# Cricetulus griseus I79_003068, 60S ribosomal protein L7

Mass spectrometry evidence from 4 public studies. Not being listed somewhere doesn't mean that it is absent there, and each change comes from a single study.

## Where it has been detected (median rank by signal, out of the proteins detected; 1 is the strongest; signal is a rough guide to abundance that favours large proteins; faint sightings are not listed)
CHO-K1 cells — rank 470 of 4200 (2 studies, 100 to 830)
CHO-K1GS cells — rank 920 of 4700 (1 study)

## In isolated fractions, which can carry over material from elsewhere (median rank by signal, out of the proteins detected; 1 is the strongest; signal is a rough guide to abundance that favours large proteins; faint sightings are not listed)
CHO cells, subcellular fractions pooled — rank 250 of 4600 (1 study)